## A0A1L1UHR1 Voltage-dependent anion-selective channel protein 1, Homo sapiens

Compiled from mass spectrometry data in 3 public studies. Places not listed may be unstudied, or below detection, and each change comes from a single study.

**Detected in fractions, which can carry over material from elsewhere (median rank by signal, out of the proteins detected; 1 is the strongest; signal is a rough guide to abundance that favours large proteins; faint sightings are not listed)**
- monocyte-derived macrophages, cell surface — #97 of 890 (1 study)
- RPE-1 cells, cell-derived extracellular matrix — #130 of 1200 (1 study)

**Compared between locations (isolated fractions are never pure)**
- blood vessels vs alveoli — laser-microdissected formalin-fixed paraffin-embedded lung sections from people with idiopathic pulmonary fibrosis — 2× lower (n=3)